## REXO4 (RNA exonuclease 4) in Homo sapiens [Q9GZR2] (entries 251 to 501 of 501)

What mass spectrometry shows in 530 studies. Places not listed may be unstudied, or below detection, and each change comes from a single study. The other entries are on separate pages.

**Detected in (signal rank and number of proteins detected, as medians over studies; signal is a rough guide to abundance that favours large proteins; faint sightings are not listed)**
• A375R cells: rank 3600 of 5600 (1 study)
• cancer-associated fibroblasts: rank 3800 of 6400 (1 study)
• MFM223 and MDA-MB-231 cells: rank 4000 of 6900 (1 study)
• pluripotent stem cells: rank 3600 of 5600 (1 study)
• U-87 MG cells: rank 4200 of 7900 (2 studies, 4000 to 4500)
• A549-hACE2 cells (Homo sapiens with Severe acute respiratory syndrome coronavirus 2): rank 3900 of 6700 (1 study)
• SH-SY5Y cells: rank 4300 of 8000 (10 studies, middle half 3300 to 4500)
• mesenchymal stem cells: rank 4100 of 7200 (2 studies, 3400 to 4800)
• ME-1 cells: rank 3700 of 5800 (1 study)
• osteoblasts: rank 4100 of 7100 (1 study)
• HFFF-TERT fibroblasts (Homo sapiens with human cytomegalovirus): rank 3700 of 5800 (1 study)
• iPSC-derived myoblasts: rank 3700 of 5700 (1 study)
• A549-hACE2 cells: rank 4000 of 6700 (1 study)
• HEK293T cells (Homo sapiens with Severe acute respiratory syndrome coronavirus 2): rank 3600 of 5200 (1 study)
• testis: rank 3700 of 5700 (1 study)
• LNCaP cells: rank 4000 of 6600 (3 studies, 3600 to 4300)
• iPSC-derived midbrain progenitor cells: rank 4000 of 6700 (1 study)
• induced neurons: rank 4400 of 8100 (2 studies, 3100 to 5800)
• UM-UC-3 cells: rank 3500 of 5200 (1 study)
• MelJuSo cells: rank 4100 of 6700 (1 study)
• skin fibroblasts: rank 4300 of 7300 (2 studies, 3900 to 4600)
• glioma stem cells: rank 4600 of 8500 (2 studies, 4000 to 5200)
• SKOV3-IP1 cells: rank 4000 of 6300 (1 study)
• lentoid bodies: rank 4700 of 8700 (1 study)
• MRC-5 cells: rank 3900 of 5900 (1 study)
• HUVEC-CS cells: rank 3900 of 5900 (1 study)
• neurons: rank 3800 of 5800 (1 study)
• HCCLM3 cells: rank 3900 of 5800 (1 study)
• AML cells: rank 4000 of 6200 (2 studies, 3800 to 4200)
• BJ-5ta cells: rank 4100 of 6400 (1 study)
• MRC-5 cells (Homo sapiens with Simian adenovirus Y25 with Severe acute respiratory syndrome coronavirus 2): rank 3900 of 5900 (1 study)
• mammary xenograft tumor (Homo sapiens with Mus musculus): rank 4600 of 8100 (1 study)
• granulosa cells: rank 3800 of 5700 (1 study)
• double-positive cells: rank 3900 of 5800 (1 study)
• EOL-1 cells: rank 4000 of 5900 (1 study)
• SET-2 cells: rank 4000 of 5900 (1 study)
• MOLM-13 cells: rank 4000 of 5800 (3 studies, 2200 to 4200)
• ML-2 cells: rank 4000 of 5800 (1 study)
• IMR-90 cells: rank 4500 of 7500 (1 study)
• leukemic stem/progenitor cells: rank 4600 of 7800 (1 study)
• head and neck squamous cell carcinoma tumor: rank 5000 of 9200 (1 study)
• mobilized peripheral blood CD34+ cells: rank 4800 of 8300 (1 study)
• HFFF2 cells: rank 4300 of 6700 (1 study)
• umbilical vein endothelial cells: rank 4200 of 6500 (1 study)
• foreskin fibroblasts: rank 4500 of 7200 (1 study)
• OV81.2 cells: rank 4500 of 7200 (1 study)
• colon organoids: rank 4600 of 7500 (1 study)
• MCF7 and T47D cells: rank 4600 of 7400 (1 study)
• tumor: rank 4200 of 6200 (1 study)
• LM2 cells: rank 4600 of 7400 (1 study)
• cardiac organoids: rank 4400 of 6600 (1 study)
• prostate cancer organoids: rank 4600 of 7100 (1 study)
• cholangiocytes: rank 4700 of 7500 (1 study)
• iPSC-derived dopaminergic neurons: rank 5100 of 8800 (1 study)
• CD8+ CAR-T cells: rank 4400 of 6400 (1 study)
• iPSC-derived astrocytes: rank 4600 of 6900 (2 studies, 4500 to 4600)
• WM239A cells: rank 4700 of 7200 (1 study)
• RCC4 cells: rank 4400 of 6300 (1 study)
• skin tumor: rank 4500 of 6500 (1 study)
• iPSC-derived neural cells: rank 5200 of 8300 (1 study)
• dermal fibroblasts: rank 4800 of 7200 (2 studies, 3900 to 5700)
• colorectal tumor: rank 5800 of 10000 (1 study)
• ovarian tumor: rank 5500 of 8900 (1 study)
• iPSC-derived astrocytes (Homo sapiens with JC polyomavirus): rank 5200 of 7600 (1 study)
• iPSC-derived retinal pigment epithelium: rank 5300 of 7600 (1 study)
• COR-L24 cells: rank 5600 of 8500 (1 study)
• TT cells: rank 5600 of 8100 (1 study)
• lung: rank 6200 of 9800 (2 studies, 5300 to 7000)
• aortic endothelial cells: rank 5900 of 8600 (1 study)

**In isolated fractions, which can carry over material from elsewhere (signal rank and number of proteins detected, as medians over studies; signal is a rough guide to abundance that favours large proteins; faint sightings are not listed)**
• HCT116 cells, nucleoli: rank 98 of 970 (1 study)
• HEK293T cells, microsomes: rank 600 of 6400 (1 study)
• HEK293T cells, REEP5-positive ER membrane vesicles: rank 460 of 3700 (1 study)
• Huh7 cells, nucleus: rank 500 of 4200 (1 study)
• H1299 cells, nuclear inclusions: rank 600 of 3300 (1 study)
• RPE1 cells, chromatin: rank 720 of 4600 (1 study)
• HAP1 cells, nucleus: rank 520 of 2400 (1 study)
• HEK293 cells, Sarkosyl-soluble fraction: rank 750 of 3300 (1 study)
• HEK293 cells, chromatin: rank 900 of 4500 (1 study)
• fibroblasts, nucleus: rank 1400 of 6600 (1 study)
• foreskin fibroblasts, nucleus: rank 1200 of 4500 (1 study)
• fibroblasts, nucleus (Homo sapiens with Murine respirovirus): rank 1500 of 6600 (1 study)

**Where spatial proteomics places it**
• nucleus: NCI-H1568 cells, NCI-H1975 cells, NCI-H2009 cells, NCI-H727 cells, Flp-In 293 cells, U2OS cells, SGBS preadipocytes, iNeurons
• nucleolus: HEK293 cells, THP-1 cells, HCT116 cells
• nucleus, including nucleolus: HCC827 cells, MCF7 cells, NCI-H322 cells, U251 cells

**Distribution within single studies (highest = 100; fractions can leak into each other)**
• upper aerodigestive tract cancer cell lines 100, autonomic ganglia cancer cell lines 86, esophagus cancer cell lines 73, bone cancer cell lines 70, down to central nervous system cancer cell lines 39
• induced pluripotent stem cells 100, embryoid bodies 83, foreskin fibroblasts 57
• RKO cells 100, HT-29 cells 63, induced pluripotent stem cells 42
• PLB-985 cells 100, MM6 cells 65, HL-60 cells 61, UT-7 cells 59, down to ML-2 cells 23
• A375 cells 100, G-361 cells 94, SK-MEL-3 cells 84, RPMI-7951 cells 66, down to SK-MEL-1 cells 49
• TANOUE cells 100, ALL-PO cells 80, A3 cells 75, MOLT-17 cells 74, down to SUP-B15 cells 24
• KYSE-270 cells 100, SU.86.86 cells 64, TT cells 12, COR-L24 cells 11
• induced pluripotent stem cells 100, iPSC-derived endothelial cells 22, HUVEC 6
• HEK293T cells 100, U2OS cells 62, HCT116 cells 61, RPE1 cells 48
• HuH-1 cells 100, Huh7 cells 71, PH5CH hepatocytes 70, PLC/PRF/5 cells 65, down to SNU-387 cells 16
• K562 cells 100, Jurkat cells 97, BLM cells 93, SK-MEL-2 cells 86, down to LPS141 cells 34
• HPAC cells 100, MIA PaCa-2 cells 96, PANC-1 cells 90, AsPC-1 cells 79, down to SW1990 cells 54
• HuH-1 cells 100, Huh7 cells 71, PH5CH cells 69, PLC/PRF/5 cells 65, down to SNU-387 cells 15
• K562 cells 100, MOLM-16 cells 55, NOMO-1 cells 40
• fractions of HEK293T cells: REEP5-positive ER membrane vesicles 100, microsomes 71, whole 18
• fractions of HEK293T cells: microsomes 100, SEC61b-positive ER membrane vesicles 36, whole 28

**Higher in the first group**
• human A375 melanoma cells; gemcitabine (20 nM, 24 h) vs untreated: 1.5-fold (n=3)
• human A375 melanoma cells; riboflavin-deficient vs 1 µM riboflavin medium, 144 h: 2.4-fold (n=5)
• human A549 cells; NS1 G184R vs NS1 G184 virus (F103/M106 background): 1.9-fold (n=6)
• human A549-ACE2 cells; tubercidin vs DMSO, SARS-CoV infected: 1.8-fold (n=4)
• human A549-ACE2 cells; tubercidin vs DMSO, SARS-CoV-2 infected: 1.6-fold (n=4)
• adrenal gland tissue from children; adrenocortical tumour vs normal adrenal tissue: 1.6-fold (n=32)
• primary human brain astrocytes cultured from healthy cortical tissue; HIV-1 and SARS-CoV-2 co-infection vs mock: 1.4-fold (n=3)
• primary B cells isolated from human peripheral blood and cultured; EBV infection (2 days) vs uninfected: 2.1-fold (n=3)
• primary B cells isolated from human peripheral blood and cultured; EBV infection (4 days) vs uninfected: 2.1-fold (n=3)
• primary B cells isolated from human peripheral blood and cultured; EBV infection (7 days) vs uninfected: 1.9-fold (n=3)
• primary B cells isolated from human peripheral blood and cultured; EBV infection (14 days) vs uninfected: 1.8-fold (n=3)
• primary B cells isolated from human peripheral blood and cultured; EBV infection (28 days) vs uninfected: 1.9-fold (n=3)
• microdissected parenchymal regions of pancreas from pancreatic ductal adenocarcinoma patients; neoplastic parenchyma vs histologically healthy acinar parenchyma: 3.6-fold (n=9)
• laser-microdissected epithelial cells from human fallopian tube lesions and high-grade serous carcinoma; invasive carcinoma vs FOXJ1-negative epithelium: 1.8-fold (n=6)
• crude chromatin fraction of human HEK293 cells; heat shock vs control: 2.5-fold (n=3)
• crude chromatin fraction of human HEK293 cells; heat shock followed by recovery vs control: 2.3-fold (n=3)
• human HMC3 microglial cells; narciclasine (24 h) vs DMSO: 1.9-fold (n=3)
• human HT-29 colorectal adenocarcinoma cells; 50 µM mitragynine (24 h) vs DMSO vehicle: 2.3-fold (n=5)
• proliferative early-passage human IMR90 lung fibroblasts; Inflachromene (5 days) vs untreated: 1.5-fold (n=3)
• human Ff-I01 iPSCs differentiated into hepatocyte-like cells in 2D culture; day 7 of differentiation vs day 0 iPSCs: 1.4-fold (n=3)
• human K562 cells; 10-fold excess cysteine vs complete medium (24 h): 2.1-fold (n=4)
• early-stage non-small cell lung cancer tumours; squamous cell carcinoma vs adenocarcinoma: 1.3-fold (n=32)
• early-stage non-small cell lung cancer tumours; large cell neuroendocrine carcinoma vs adenocarcinoma: 1.4-fold (n=10)
• IL-2 expanded human MAIT cells isolated from blood and cultured; stimulation (anti-CD3/CD28, IL-12, IL-18, 18 h) vs IL-2 only: 1.5-fold (n=4)
• Mel-167 circulating melanoma tumor cell line with doxycycline-inducible CTTN shRNA; doxycycline-induced CTTN knockdown vs uninduced: 1.6-fold (n=3)
• human induced pluripotent stem cell-derived retinal pigment epithelium monolayers; 48 h after enzymatic dissociation vs undissociated monolayer: 1.4-fold (n=3)
• human RKO colorectal cancer cells; miR-195-5p mimic vs negative control mimic: 1.5-fold (n=3)
• human SH-SY5Y neuroblastoma cells; differentiated vs undifferentiated, wild type: 1.9-fold (n=3)
• human SUM159 breast cancer cells; MZ1-resistant vs parental: 1.6-fold (n=4)
• human U-2 OS osteosarcoma cells; CPSF6 knockdown vs non-silencing control, both at 37 °C: quantified only in CPSF6 KD 37 °C (n=4)
• human UM-Chor1 chordoma cells expressing Cas9; TBXT-inhibiting DARPin D4 vs control DARPin E3_5, both with non-targeting sgRNA: 1.7-fold (n=3)
• human UM-Chor1 chordoma cells expressing Cas9; TBXT-inhibiting DARPin D4 vs control DARPin E3_5, both with IGFBP3 knockout: 1.7-fold (n=3)

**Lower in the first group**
• human 22Rv1 prostate cancer cells; PeS-9 (4 µM, 48 h) vs DMSO vehicle: 1.7-fold (n=3)
• human 22Rv1 prostate cancer cells vs human RWPE-1 benign prostate epithelial cells; 22Rv1 prostate cancer cells vs benign RWPE-1 cells, both in MEM: 2.5-fold (n=3)
• human ASC/TERT1 adipose-derived mesenchymal stem cells carrying an empty vector; osteogenic induction for 14 days vs growth medium (day 0), mock control cells: 1.5-fold (n=3)
• human cerebral organoids derived from stem cells; day 25 vs day 0 of differentiation: 1.4-fold (n=4)
• human cerebral organoids derived from stem cells; day 43 vs day 0 of differentiation: 1.7-fold (n=4)
• human cerebral organoids derived from stem cells; day 70 vs day 0 of differentiation: 1.8-fold (n=4)
• human cerebral organoids derived from stem cells; day 120 vs day 0 of differentiation: 1.8-fold (n=4)
• 10-week cortical organoids differentiated from human induced pluripotent stem cells vs human induced pluripotent stem cells (UCLiOO017-A-1 line); cortical organoids (IDMA medium) vs undifferentiated iPSCs: 11-fold (n=3)
• human neural stem cells differentiated in culture for 14 days vs human neural stem cells in culture; 14 days of differentiation (PBS) vs undifferentiated: 1.6-fold (n=3)
• embryoid bodies differentiated from human H9 embryonic stem cells vs human H9 embryonic stem cells; embryoid body differentiation vs undifferentiated stem cells: 1.4-fold (n=3)
• human HCC827 lung adenocarcinoma cells; gefitinib-resistant HCC827/GR vs parental HCC827: 2.8-fold (n=3)
• human HCCLM3 hepatocellular carcinoma cells; TGFB1 (10 ng/mL, 48 h) vs untreated: 1.7-fold (n=3)
• human HEK293T cells; cysteine-free medium vs complete medium (24 h): 1.8-fold (n=4)
• human HT-1080 cells; PSTK knockout vs wild type: 1.6-fold (n=5)
• human HT-1080 cells; PSTK knockout vs wild type, both treated with BSO: 1.6-fold (n=5)
• human Huh7 hepatoma cells; SARS-CoV infection (24 h) vs mock: 1.4-fold (n=3)
• human Huh7 hepatoma cells; SARS-CoV infection (48 h) vs mock: 1.4-fold (n=3)
• H9 human embryonic stem cells differentiating into induced neurons by NGN2 induction; day 1 vs day 0 of neuronal differentiation: 1.9-fold (n=2)
• H9 human embryonic stem cells differentiating into induced neurons by NGN2 induction; day 2 vs day 0 of neuronal differentiation: 2.6-fold (n=2)
• H9 human embryonic stem cells differentiating into induced neurons by NGN2 induction; day 4 vs day 0 of neuronal differentiation: 2.7-fold (n=2)
• H9 human embryonic stem cells differentiating into induced neurons by NGN2 induction; day 6 vs day 0 of neuronal differentiation: 2.9-fold (n=2); this study has 3 more such comparisons
• human iPSC-derived cells carrying doxycycline-inducible NGN2, cultured feeder-free; day 7 of neuronal induction vs undifferentiated iPSCs: 1.8-fold (n=3)
• human iPSC-derived cells carrying doxycycline-inducible NGN2, cultured feeder-free; day 14 of neuronal induction vs undifferentiated iPSCs: 1.5-fold (n=3)
• human iPSC-derived endothelial cells vs human induced pluripotent stem cells; iPSC-derived endothelial cells (day 21) vs undifferentiated iPSCs: 3.9-fold (n=3)
• human induced pluripotent stem cells differentiated into keratinocytes in culture; day 17 of differentiation vs day 0: 2.5-fold (n=5)
• human KOLF2.1J iPSCs differentiated into neurons in culture; day 7 of neuronal differentiation vs undifferentiated iPSCs: 1.7-fold (n=5)
• human KOLF2.1J iPSCs differentiated into neurons in culture; day 10 of neuronal differentiation vs undifferentiated iPSCs: 2.1-fold (n=5)
• human KOLF2.1J iPSCs differentiated into neurons in culture; day 14 of neuronal differentiation vs undifferentiated iPSCs: 2.3-fold (n=5)
• human KOLF2.1J iPSCs differentiated into neurons in culture; day 21 of neuronal differentiation vs undifferentiated iPSCs: 2.6-fold (n=5)
• human KOLF2.1J iPSCs differentiated into neurons in culture; day 28 of neuronal differentiation vs undifferentiated iPSCs: 3.3-fold (n=5)
• lysosomes isolated by Lyso-IP from human K562 CRISPRi cells (total lysosomal extract); ATP6V1E1 knockdown vs non-targeting control: 2.3-fold (n=3)
• human LNCaP prostate cancer cells vs human RWPE-1 benign prostate epithelial cells; LNCaP prostate cancer cells vs benign RWPE-1 cells, both in MEM: 2.6-fold (n=3)
• human LNCaP cells grown in charcoal-stripped serum medium; 10 nM R1881 vs ethanol vehicle: 1.7-fold (n=3)
• human LUHMES cells differentiated towards neurons in culture; day 15 of differentiation vs day 0, wild type: quantified only in WT day 0 (n=3)
• human MCF10A cells; TGF-β1 (10 days) vs untreated: 1.3-fold (n=2)
• human MDA-MB-231 breast cancer cells; palbociclib (7 days) vs DMSO, in serum-containing medium: 1.7-fold (n=2)
• human MDA-MB-231 breast cancer cells; palbociclib (7 days) vs DMSO, serum-free medium for the last 24 h: 1.6-fold (n=3)
• human OV231 ovarian cancer cells; wheldone (1 µM, 24 h) vs DMSO: 1.6-fold (n=3)
• human PANC-1 pancreatic cancer cells; RMC-7977 (168 h) vs DMSO: 1.7-fold (n=3)
• human PaTu-8902 pancreatic cancer cells; 5 uM brequinar (24 h) vs DMSO: 1.4-fold (n=3)
• human PaTu-8902 pancreatic cancer cells; 500 nM brequinar (7 days) vs DMSO: 1.6-fold (n=3)
• human PaTu-8902 pancreatic cancer cells; 5 uM brequinar (7 days) vs DMSO: 2.6-fold (n=3)
• human PaTu-8988T pancreatic cancer cells; 5 uM brequinar (24 h) vs DMSO: 2.5-fold (n=3)
• human PC3 prostate cancer cells vs human RWPE-1 benign prostate epithelial cells; PC3 prostate cancer cells vs benign RWPE-1 cells, both in MEM: 2.5-fold (n=3)
• human RC-K8 lymphoma cell clones; ZNF217 knockout vs wild type: 1.4-fold (n=4)
• human ReNcell neural stem cells differentiated into neurons; day 3 vs day 0 of neuronal induction, 2D culture: 1.6-fold (n=2)
• human ReNcell neural stem cells differentiated into neurons; day 8 vs day 0 of neuronal induction, 2D culture: 2-fold (n=2)
• human ReNcell neural stem cells differentiated into neurons; day 18 vs day 0 of neuronal induction, 2D culture: 2.1-fold (n=2)
• human ReNcell neural stem cells differentiated into neurons; day 3 vs day 0 of neuronal induction, 3D culture: 1.5-fold (n=2)
• human ReNcell neural stem cells differentiated into neurons; day 8 vs day 0 of neuronal induction, 3D culture: 1.4-fold (n=2)
• DNA-cross-linked proteins purified (PxP) from human RPE1 cells; 6 h recovery vs no recovery after 1.75 mM formaldehyde, wild type: 7.3-fold (n=3)
• human SH-SY5Y neuroblastoma cells; retinoic acid in 10% FBS for 6 days vs undifferentiated: 2.6-fold (n=3)
• human SH-SY5Y neuroblastoma cells; retinoic acid then retinoic acid plus TPA in 10% FBS for 6 days vs undifferentiated: 4.3-fold (n=3)
• human SH-SY5Y neuroblastoma cells; retinoic acid in 3% FBS for 6 days vs undifferentiated: 4.7-fold (n=3)
• human SH-SY5Y neuroblastoma cells; retinoic acid then retinoic acid plus TPA in 3% FBS for 6 days vs undifferentiated: 4.2-fold (n=3)
• PMA-differentiated human THP-1 macrophages vs human THP-1 cells; PMA-differentiated M0 macrophages vs undifferentiated THP-1 monocytes: 1.7-fold (n=3)
• human U1 promonocytic cells latently infected with HIV-1; prostratin vs untreated: 1.3-fold (n=3)
• human U1 promonocytic cells latently infected with HIV-1; DON vs untreated: 1.6-fold (n=3)
• human U1 promonocytic cells latently infected with HIV-1; DON plus prostratin vs untreated: 1.7-fold (n=3)
• human U-2 OS osteosarcoma cells; 32 °C vs 37 °C in CPSF6 knockdown cells: quantified only in CPSF6 KD 37 °C (n=4)
• human U937 promonocytic cells; DON vs untreated: 1.4-fold (n=3)
• human U937 promonocytic cells; DON plus prostratin vs untreated: 1.3-fold (n=3)

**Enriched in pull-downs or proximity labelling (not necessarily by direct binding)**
• StcE E447D mucin pull-downs from human Capan-2 pancreatic cancer cell lysate vs human Capan-2 pancreatic cancer cell lysate; StcE E447D pull-down vs unenriched lysate: 20-fold (n=3)
• RNA pull-downs from nuclear extract of human cultured cells; modified AMANZI A RNA pull-down vs sense control RNA pull-down: 4.7-fold (n=3)
• RNA pull-downs from nuclear extract of human cultured cells; unmodified AMANZI A RNA pull-down vs sense control RNA pull-down: 4.9-fold (n=3)
• RNA pull-downs from nuclear extract of human cultured cells; AMANZI G RNA pull-down vs sense control RNA pull-down: 2.9-fold (n=3)
• streptavidin pull-downs of biotinylated proteins from fixed human cultured cells; 45S rRNA FISH+ labeling vs control: quantified only in 45S rRNA FISH+ (n=3)
• nuclear extract pull-downs from human diffuse midline glioma cells; CBX2 pull-down vs parental control: 2.9-fold (n=3)
• engineered vascular tissues (fibrin-based 3D hydrogels) from primary human aortic smooth muscle cells, deglycosylated; guanidine-extracted ECM-enriched fraction vs tissue lysis buffer soluble fraction: 10-fold (n=7)
• anti-FLAG pull-downs from doxycycline-induced human Flp-In T-REx 293 stable cell lines; FLAG-SMG5 1-853 pull-down vs FLAG control: quantified only in SMG5 1-853 bait (n=4)
• tagged-bait pull-downs from human Flp-In T-REx 293 cells; ADAR1 p110 wild-type bait vs GFP control bait, no interferon: quantified only in p110 WT untreated (n=3)
• tagged-bait pull-downs from human Flp-In T-REx 293 cells; ADAR1 p150 wild-type bait vs GFP control bait, no interferon: quantified only in p150 WT untreated (n=2)
• tagged-bait pull-downs from human Flp-In T-REx 293 cells; ADAR1 p110 wild-type bait vs GFP control bait, interferon treated: quantified only in p110 WT IFN (n=3)
• tagged-bait pull-downs from human Flp-In T-REx 293 cells; ADAR1 p150 wild-type bait vs GFP control bait, interferon treated: quantified only in p150 WT IFN (n=3)
• BioID proximity-labeling pull-downs from human Flp-In T-REx 293 cells; BirA-ADAR1 p110 vs BirA-GFP, both poly(I:C) treated: quantified only in p110 poly(I:C) (n=3)
• anti-IGF2BP3 or control IgG immunoprecipitates from human HCT116 cells; anti-IGF2BP3 pull-down vs control IgG, tunicamycin: quantified only in IGF2BP3 tunicamycin (n=3)
• proximity-labelled proteins in human Flp-In T-REx 293 UPF3B knockout cells; TurboID-UPF3B wild type vs TurboID control: quantified only in UPF3B wild type (n=3)
• streptavidin pull-downs of biotinylated proteins from human HEK293 Flp-In T-REx cells expressing FLAG-TurboID constructs; full-length RNPS1-TurboID vs NLS-TurboID control: quantified only in RNPS1 full-length (n=4)
• streptavidin pull-downs from human HEK293 cells; EHMT2-BirA*Flag pull-down vs BirA*Flag alone: 11-fold (n=3)
• anti-Flag pull-downs from human HEK293 cells stably expressing Flag vector or Flag-GNL3; Flag-GNL3 pull-down vs Flag vector control pull-down: quantified only in Flag-GNL3 (n=3)
• human HEK293T cells, nucleus proximity-labeling samples; BmTyr with Cu labeling vs untransfected: 3.8-fold (n=3)
• human 293T cells; organic solvent extraction followed by Ti4+-IMAC capture vs total cell lysate: 230-fold (n=3)
• human 293T cells; organic solvent extraction of cross-linked nucleic acid-protein complexes vs total cell lysate: 39-fold (n=3)
• anti-FLAG pull-downs from human HEK293T cells transfected with N-terminal Strep-Flag-tagged constructs; CEP70 CC1-2 fragment pull-down vs RAF1 control pull-down: quantified only in CEP70 CC1-2 (n=6)
• His6-tagged bait pull-downs on m-IMAC columns from human MCF-7 cell lysate; His6-Max pull-down vs His6-GFP control pull-down: 3.4-fold (n=3, technical repeats)
• human Group 3 medulloblastoma cells; NDP52 IP vs control IP, both irradiated: quantified only in NDP52 IP irradiated (n=3)
• pull-downs from lysates of BRCA1-corrected human UWB1.289 ovarian cancer cells; MXP probe pull-down vs DMSO beads: quantified only in Corrected MXP (n=2)
• pull-downs from lysates of BRCA1-corrected human UWB1.289 ovarian cancer cells; MXP probe pull-down vs negative-control probe MXP-NC: quantified only in Corrected MXP (n=2)

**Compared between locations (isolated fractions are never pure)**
• Homo sapiens CD4+ T cells; nucleus vs cytosol, resting cells: 8.3-fold higher (n=3)
• Homo sapiens cultured cells; nucleus vs cytoplasm in mock-infected cells: 200-fold higher (n=4)
• Homo sapiens; fibroblasts vs iPSCs: 1.7-fold lower (n=3)
• Homo sapiens; foreskin fibroblasts vs H9 embryonic stem cells: 1.4-fold lower (n=3)
• Homo sapiens; foreskin fibroblasts vs HS980 embryonic stem cells: 1.3-fold lower (n=3)
• Homo sapiens foreskin fibroblasts; nuclear vs cytoplasmic fraction, mock-infected: quantified only in Nucleus mock (n=3)
• Homo sapiens HEK293F cells; nuclear fraction vs cytoplasmic fraction: quantified only in nucleus input (n=4)
• human HEK293T cells expressing cleavable epitope-tagged REEP5; microsomes vs cell lysate: 3.8-fold higher (n=3)
• human HEK293T cells expressing cleavable epitope-tagged SEC61b; microsomes vs cell lysate: 3.5-fold higher (n=3)
• Homo sapiens; HepG2 cells vs PH5CH hepatocytes: 1.6-fold lower (n=3)
• Homo sapiens; HT-29 cells vs iPSCs: 1.5-fold higher (n=3)
• Homo sapiens; HUVECs vs iPSCs: 14-fold lower (n=3)
• Homo sapiens; RKO cells vs iPSCs: 2.4-fold higher (n=3)

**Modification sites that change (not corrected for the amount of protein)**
• K278 acetylation (Q9GZR2): human HAP1 cells; HDAC3 knockout with catalytically inactive HDAC3 vs wild type: 2.2-fold higher (n=3)
• S111 phosphorylation (Q9GZR2): human NCI-H358 lung cancer cells; MRTX1257 (72 h) vs DMSO: 1.4-fold lower (n=4)
• S111 phosphorylation (Q9GZR2): human OVCAR5 ovarian cancer cells; cisplatin for 24 h vs untreated, V5 control cells: 2.4-fold lower (n=4)
• S111 phosphorylation (Q9GZR2): human OVCAR5 ovarian cancer cells; cisplatin for 24 h vs untreated, V5-CT45 cells: 2.4-fold lower (n=4)
• S111 phosphorylation (Q9GZR2): human retinal pigment epithelial cells; okadaic acid vs untreated: 1.3-fold lower (n=3)
• S111 phosphorylation (Q9GZR2): human pluripotent stem cells differentiating into cerebral organoids; 4 days vs 0 min of differentiation: 1.4-fold lower (n=4)
• S111 phosphorylation (Q9GZR2): human pluripotent stem cells differentiating into cerebral organoids; 8 days vs 0 min of differentiation: 1.7-fold lower (n=4)
• S14 phosphorylation (Q9GZR2): human MIA PaCa-2 pancreatic cancer cells; MRTX1257 (24 h) vs DMSO: 1.7-fold lower (n=4)
• S15 phosphorylation (Q9GZR2): human NCI-H358 lung cancer cells; MRTX1257 (24 h) vs DMSO: 1.8-fold lower (n=4)
• S15 phosphorylation (Q9GZR2): human HMEC-1 microvascular endothelial cells; cardiac progenitor cell EVs (30 min) vs PBS: 2.1-fold higher (n=3)
• S15 phosphorylation (Q9GZR2): human MIA PaCa-2 pancreatic cancer cells; MRTX1257 (24 h) vs DMSO: 1.7-fold lower (n=4)
• S15 phosphorylation (Q9GZR2): human PANC-1 pancreatic carcinoma cells; vvDD-IL2 vaccinia virus infection vs mock: 1.6-fold lower (n=4)
• S15 phosphorylation (Q9GZR2): human pancreatic ductal adenocarcinoma cells; copanlisib (24 h) vs vehicle control (24 h): 1.9-fold lower (n=3)
• S15 phosphorylation (Q9GZR2): human RC-K8 lymphoma cell clones; ZNF217 knockout vs wild type: 1.5-fold lower (n=4)
• S15 phosphorylation (Q9GZR2): human pluripotent stem cells differentiating into cerebral organoids; 4 days vs 0 min of differentiation: 1.5-fold lower (n=4)
• S15 phosphorylation (Q9GZR2): human pluripotent stem cells differentiating into cerebral organoids; 8 days vs 0 min of differentiation: 1.7-fold lower (n=4)
• S15 phosphorylation (Q9GZR2): human SW837 colorectal cancer cells; MRTX1257 (24 h) vs DMSO: 1.6-fold lower (n=4)
• S419 phosphorylation (Q9GZR2): human Jurkat T cells; activation for 6 h vs unstimulated: 1.7-fold higher (n=3)